== Labeo rohita ROHU_019468 – Triosephosphate isomerase [A0A498N8T4] ==

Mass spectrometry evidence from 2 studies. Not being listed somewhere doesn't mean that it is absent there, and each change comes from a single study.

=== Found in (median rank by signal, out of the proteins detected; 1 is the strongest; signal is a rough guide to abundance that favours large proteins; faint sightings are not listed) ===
kidney  no. 86 of 820 (1 study)
kidney (Labeo rohita with Edwardsiella tarda)  no. 86 of 660 (1 study)
intestine  no. 180 of 2000 (1 study)